Oryza sativa tom1 Os02g0697300 protein [Q6YUH7]

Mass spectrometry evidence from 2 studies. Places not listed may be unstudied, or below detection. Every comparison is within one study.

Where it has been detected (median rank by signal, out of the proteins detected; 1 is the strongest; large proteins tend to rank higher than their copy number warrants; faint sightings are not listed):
- shoot | #1200 of 4300 (1 study)
- shoot (Oryza sativa with Rhizoctonia solani) | #1200 of 4300 (1 study)
- seedling | #1300 of 4200 (1 study)

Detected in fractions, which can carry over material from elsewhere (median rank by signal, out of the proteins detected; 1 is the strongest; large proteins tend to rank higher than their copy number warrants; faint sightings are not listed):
- shoot, extracellular vesicles | #840 of 3900 (1 study)
- shoot, extracellular vesicles (Oryza sativa with Rhizoctonia solani) | #800 of 3300 (1 study)